Caenorhabditis elegans CELE_T20G5.9 (Partner of Y14 and mago) [Q22615]

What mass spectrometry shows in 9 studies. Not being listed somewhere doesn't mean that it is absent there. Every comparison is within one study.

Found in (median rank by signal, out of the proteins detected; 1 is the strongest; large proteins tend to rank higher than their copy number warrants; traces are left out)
- young adult [#1800 of 5400 (1 study)]
- whole animal [#2600 of 5000 (3 studies, 2200 to 3000)]
- whole organism [#2600 of 4500 (3 studies, 1400 to 2900)]

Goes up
- day 5 vs day 1 of adulthood, wild type, in whole adult C. elegans worms: 2× (n=4)

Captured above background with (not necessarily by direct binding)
- UV-crosslinked vs non-crosslinked oligo(dT) capture, vhl-1(ok161) mutant, in oligo(dT) pull-downs from young adult vhl-1(ok161) mutant Caenorhabditis elegans worms: quantified only in vhl-1 crosslinked (n=2)